## Mus musculus Znf428 (Zinc finger protein 428) [Q8C1M2]

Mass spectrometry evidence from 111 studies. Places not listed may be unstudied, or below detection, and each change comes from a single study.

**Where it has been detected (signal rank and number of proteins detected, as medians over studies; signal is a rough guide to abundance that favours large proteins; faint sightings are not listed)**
- cortical cultures  no. 430 of 1100 (1 study)
- cortical neurons  no. 1400 of 6000 (5 studies, 500 to 5700)
- olfactory bulb  no. 1500 of 3600 (1 study)
- embryonic cerebral cortex  no. 2000 of 6200 (2 studies, 1600 to 2400)
- neuroblastoma tumor  no. 2400 of 8200 (2 studies, 1400 to 3300)
- cardiac outflow tract  no. 2000 of 6200 (1 study)
- inhibitory forebrain neurons  no. 1700 of 3800 (1 study)
- pancreatic epithelial cells  no. 2200 of 5400 (1 study)
- neocortex  no. 2100 of 5100 (1 study)
- ovary  no. 2700 of 7900 (1 study)
- cerebral cortex  no. 2600 of 7000 (3 studies, 2200 to 3900)
- retina  no. 2400 of 5800 (3 studies, 2100 to 2800)
- round spermatids  no. 2400 of 5200 (1 study)
- hypothalamus  no. 2900 of 6300 (3 studies, 2500 to 4100)
- embryonic stem cells  no. 2700 of 5200 (17 studies, middle half 2200 to 2900)
- NCU10K cells  no. 2300 of 3600 (1 study)
- brain  no. 3300 of 6800 (10 studies, middle half 2000 to 4500)
- hippocampus  no. 3200 of 6000 (7 studies, 2000 to 3300)
- hippocampal neurons  no. 3700 of 8000 (1 study)
- cerebellum  no. 3400 of 6900 (3 studies, 1400 to 4300)
- corpus callosum  no. 2900 of 4500 (1 study)
- testis  no. 4000 of 8500 (4 studies, 2900 to 5000)
- head  no. 3300 of 5800 (1 study)
- pancreatic cancer cells  no. 3700 of 7100 (1 study)
- lung tumor  no. 3000 of 4400 (1 study)
- podocytes  no. 3800 of 7400 (1 study)
- embryonic fibroblasts  no. 3800 of 6900 (3 studies, 3100 to 6000)
- hepatoma cells  no. 4200 of 8600 (1 study)
- small cell lung cancer cells  no. 3500 of 5700 (1 study)
- spermatogonia  no. 3600 of 5900 (2 studies, 2600 to 4600)
- gastruloids  no. 3400 of 5000 (1 study)
- spinal cord stem cell cultures  no. 3400 of 4900 (1 study)
- muscle stem cells  no. 4100 of 6900 (1 study)
- lung adenocarcinoma cells  no. 3700 of 5500 (1 study)
- dorsal root ganglion  no. 4700 of 8800 (2 studies, 4500 to 4900)
- heart  no. 3900 of 5900 (2 studies, 3100 to 4800)
- cortex  no. 4400 of 6700 (1 study)
- CD8+ T cells  no. 4700 of 7700 (3 studies, 3900 to 5100)
- microglia  no. 4500 of 7000 (1 study)
- pluripotent stem cells  no. 4700 of 7000 (1 study)
- pancreatic islets  no. 5600 of 8500 (2 studies, 5400 to 5900)
- thalamus  no. 5900 of 8800 (1 study)

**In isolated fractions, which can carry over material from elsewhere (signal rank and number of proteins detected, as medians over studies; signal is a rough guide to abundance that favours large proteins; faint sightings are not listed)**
- embryonic stem cells, chromatin  no. 840 of 4200 (3 studies, 490 to 2200)

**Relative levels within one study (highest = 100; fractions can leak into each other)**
- fractions of neural stem cells: cytosol 100, whole 44, nucleus 23

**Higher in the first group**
- anti-CD40 (40 h) vs naive, in B cells purified from lymph nodes of adult C57BL/6 mice: quantified only in CD40 (n=3)
- anti-IgM (40 h) vs naive, in B cells purified from lymph nodes of adult C57BL/6 mice: quantified only in IgM (n=3)
- anti-IgM + anti-CD40 (40 h) vs naive, in B cells purified from lymph nodes of adult C57BL/6 mice: quantified only in IgM + CD40 (n=3)
- anti-IgM + IL-4 (40 h) vs naive, in B cells purified from lymph nodes of adult C57BL/6 mice: quantified only in IgM + IL-4 (n=3)
- 24 h starvation vs untreated, in cultured Kras-driven mouse cancer cells (PMXS vector control line): 1.5x (n=3)
- CD3/CD28 activation for 48 h vs non-stimulated, empty vector, in primary CD4+ T cells from mice transduced with an empty vector: 1.6x (n=4)
- CD3/CD28 stimulation for 48 h vs not stimulated, Foxk1 knockout, in CD8+ T cells from wild-type mice: 2.2x (n=4)
- 24 h of epiblast-like cell induction vs untreated, in mouse embryonic stem cells (E14TG2a) differentiated towards epiblast-like cells: 1.6x (n=4)
- hypoxia (2% O2, 48 h) vs normoxia (20% O2), in mouse E14 embryonic stem cells cultured without feeders: 1.8x (n=2)
- hypoxia (2% O2, 7 days) vs normoxia (20% O2), in mouse E14 embryonic stem cells cultured without feeders: 1.9x (n=2)
- Elp3 knockout vs control, both DMSO, in mouse EPP2 pancreatic cancer cells with doxycycline-induced Cas9: 1.7x (n=5)
- 72 h vs 0 h, in mouse embryonic stem cell-derived gastruloids: 1.7x (n=3)
- 96 h vs 0 h, in mouse embryonic stem cell-derived gastruloids: 2.6x (n=3)
- 120 h vs 0 h, in mouse embryonic stem cell-derived gastruloids: 1.8x (n=3)
- 6-AN/Cys@ZIF-8 (24 h) vs untreated, in mouse Hepa1-6 hepatoma cells: 1.5x (n=4)
- 450 mOsm/l medium vs 350 mOsm/l control, both at 37 °C, in quiescent primary lung fibroblasts from mice, grown to confluence in culture: 1.5x (n=2)
- chronic hypoxia vs standard chow diet (normoxia), in right ventricle of adult mice: 1.5x (n=4)

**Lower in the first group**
- TLR9 ligand added vs none, in wild-type B cells stimulated with anti-IgM and anti-CD40, in splenic CD23+ B cells from mice, purified and stimulated in vitro: 1.7x (n=4)
- TLR9 ligand added vs none, in Rock1 knockout B cells stimulated with anti-IgM and anti-CD40, in splenic CD23+ B cells from mice, purified and stimulated in vitro: 1.5x (n=4)
- 4 weeks vs 1 week of age, in brain of C57BL/6J mice: 5.7x (n=9)
- Beng50 vs untreated, wild-type cells, in cultured mouse cells with wild-type ZNG1: 2.2x (n=4)
- 72 h of epiblast-like cell induction vs untreated, in mouse embryonic stem cells (E14TG2a) differentiated towards epiblast-like cells: 1.9x (n=4)
- 2iL to serum/LIF for 7 days vs 2iL, in mouse E14Tg2a embryonic stem cells: 1.8x (n=3)
- CHIR99021 only (PD0325901 withdrawn) for 3 days vs 2iL, in mouse E14Tg2a embryonic stem cells: 1.7x (n=3)
- 2i + LIF medium vs serum + LIF medium, in chromatin purified by SPACE from 46C mouse embryonic stem cells: 1.9x (n=2)
- 4 weeks vs 1 week of age, in kidney of C57BL/6J mice: 6.4x (n=10)
- IgE, IL-4 and IL-33 vs untreated, in cultured primary mouse mast cells: 1.6x (n=4)
- osmotic stress (sucrose 450 mosm/L, 24 h) vs control medium, both mock transfected, in mouse embryonic fibroblast (MEF) cells: quantified only in mock control (n=5)
- osmotic stress (sucrose 450 mosm/L, 24 h) vs control medium, both Bpgm knockdown, in mouse embryonic fibroblast (MEF) cells: quantified only in siBPGM control (n=5)
- postnatal day 15 vs day 10, in oocytes isolated from mouse ovaries: 2.4x (n=6)
- 24 h 2D culture of primary hepatocytes vs whole liver, in primary hepatocytes isolated from liver of adult male C57BL/6NTac mice and 2D-cultured vs liver of adult male C57BL/6NTac mice: 3.5x (n=8)
- zygotene vs leptotene spermatocytes, in sorted male germ cells from mouse testis: 2x (n=3)

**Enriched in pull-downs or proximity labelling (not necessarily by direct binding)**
- APEX2-CDK3 proximity labeling vs control AAV, in biotin-phenol proximity-labeled streptavidin pull-downs from AAV-infected primary mouse cortical neurons: 7.2x (n=3)

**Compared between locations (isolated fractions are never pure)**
- brain capillary fraction vs whole brain lysate, in Mus musculus: 8x lower (n=4)
- GFP-positive interneurons vs GFP-negative cells, both sham, in Mus musculus: 3.8x higher (n=6)
- BFP-positive vs reporter-negative cells, in FACS-sorted cells from mouse embryonic stem cell-derived gastruloids: 2.3x higher (n=3)
- nucleus vs whole cell input, in mouse neural stem cells: 1.9x lower (n=4)
- nucleus vs cytosol, in mouse neural stem cells: 4.4x lower (n=4)